# PDIK1L, Serine/threonine-protein kinase PDIK1L in Homo sapiens

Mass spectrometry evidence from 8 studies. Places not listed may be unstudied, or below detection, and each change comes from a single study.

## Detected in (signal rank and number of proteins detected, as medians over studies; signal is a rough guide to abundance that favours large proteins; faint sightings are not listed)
HBEC3-KT cells; no. 3100 of 4600 (1 study)

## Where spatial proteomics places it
nucleus, including speckles; HCC827 cells, MCF7 cells
cytosol, including cytoskeleton (UniProt gives nucleus); NCI-H322 cells
nucleus; HEK293 cells

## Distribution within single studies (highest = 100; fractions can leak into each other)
COG-LL-394h cells 100, HPB-ALL cells 70, MOLT-3 cells 66, 697 cells 61, down to COG-LL-402h cells 26

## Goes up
human HEK293 cells | MFN2-FLAG re-expression vs MFN2 knockout | 1.6x (n=5)

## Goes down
H9 human embryonic stem cells differentiating into induced neurons by NGN2 induction | day 2 vs day 0 of neuronal differentiation | 1.4x (n=2)
H9 human embryonic stem cells differentiating into induced neurons by NGN2 induction | day 4 vs day 0 of neuronal differentiation | 1.5x (n=2)
H9 human embryonic stem cells differentiating into induced neurons by NGN2 induction | day 6 vs day 0 of neuronal differentiation | 1.9x (n=2)
H9 human embryonic stem cells differentiating into induced neurons by NGN2 induction | day 8 vs day 0 of neuronal differentiation | 1.9x (n=2); this study has 2 more such comparisons
human MDA-MB-231 breast cancer cells | WEHI-092 (6 h) vs DMSO | quantified only in control 6 h (n=5)
human MM.1S multiple myeloma cells | E14 (1 µM, 18 h) vs DMSO | 3.7x (n=4)